**MIPEP mitochondrial intermediate peptidase, Equus caballus**

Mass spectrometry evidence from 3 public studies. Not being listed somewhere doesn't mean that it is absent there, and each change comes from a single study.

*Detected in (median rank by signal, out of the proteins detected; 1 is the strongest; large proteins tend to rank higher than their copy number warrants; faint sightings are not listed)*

• right ventricle	no. 1200 of 4600 (1 study)
• right atrium	no. 1400 of 3900 (2 studies, 1200 to 1500)
• left ventricle	no. 1400 of 3600 (2 studies, 1200 to 1600)
• left atrium	no. 1500 of 3100 (3 studies, 1200 to 1600)